# ATP-dependent Clp protease proteolytic subunit (clpP) in Staphylococcus aureus

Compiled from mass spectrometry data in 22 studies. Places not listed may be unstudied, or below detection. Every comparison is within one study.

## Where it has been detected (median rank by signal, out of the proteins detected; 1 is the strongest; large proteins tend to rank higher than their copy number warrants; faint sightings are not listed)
cultured cells; rank 140 of 1300 (20 studies, middle half 76 to 180)

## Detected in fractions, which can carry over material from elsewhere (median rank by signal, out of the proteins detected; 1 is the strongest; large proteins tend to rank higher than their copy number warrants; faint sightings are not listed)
cultured cells, culture medium; rank 130 of 1000 (2 studies, 85 to 170)

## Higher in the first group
pooled human serum (2 h) vs RPMI 1640 medium (2 h) — Staphylococcus aureus strain BPH2819 cultured cells — 1.5-fold (n=6)
3.13 µM I16 vs DMSO, stationary phase — Staphylococcus aureus NCTC 8325 cultures in stationary growth phase — 1.9-fold (n=3)
6 µM L15 (5 h) vs DMSO — Staphylococcus aureus USA300 Lac (JE2) cells — 4.4-fold (n=4)
16 h vs 3 h of growth — cells of Staphylococcus aureus USA300 LAC grown in TSB — 1.8-fold (n=4)

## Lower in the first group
monensin-resistant mutant 3 vs susceptible parent strain — Staphylococcus aureus USA300 JE2 strains grown in Mueller-Hinton broth — 1.5-fold (n=2)
growth in milk vs growth on BHI — Staphylococcus aureus JE2 (MRSA) cultures grown on agar — 1.7-fold (n=5)
growth in milk vs growth on bovine serum — Staphylococcus aureus JE2 (MRSA) cultures grown on agar — 1.9-fold (n=5)

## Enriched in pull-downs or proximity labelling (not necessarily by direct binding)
10 uM ML293 probe vs DMSO — probe-labelled lysate of Staphylococcus aureus NCTC 8325 cells, enriched on avidin beads — 9.1-fold (n=4)
1 uM ML293 probe vs DMSO — probe-labelled lysate of Staphylococcus aureus NCTC 8325 cells, enriched on avidin beads — 11-fold (n=4)